Title: Xanthine dehydrogenase (XDH), Sus scrofa

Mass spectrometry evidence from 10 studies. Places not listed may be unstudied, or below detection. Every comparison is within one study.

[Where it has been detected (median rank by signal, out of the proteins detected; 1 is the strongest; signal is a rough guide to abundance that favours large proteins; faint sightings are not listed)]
- liver: #860 of 3700 (2 studies, 350 to 1400)
- breast: #1000 of 2200 (1 study)
- peripheral blood mononuclear cells: #1900 of 2800 (1 study)
- left ventricle: #2600 of 5000 (1 study)
- right ventricle: #3300 of 5000 (1 study)
- left atrium: #3500 of 5200 (1 study)

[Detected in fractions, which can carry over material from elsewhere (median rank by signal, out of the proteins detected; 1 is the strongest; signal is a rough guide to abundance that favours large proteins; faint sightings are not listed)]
- milk, extracellular vesicles: #5 of 280 (1 study)
- liver, microsomes: #230 of 1600 (1 study)
- seminal plasma, extracellular vesicles: #330 of 1700 (2 studies, 210 to 450)
- liver, cytosol: #330 of 1300 (1 study)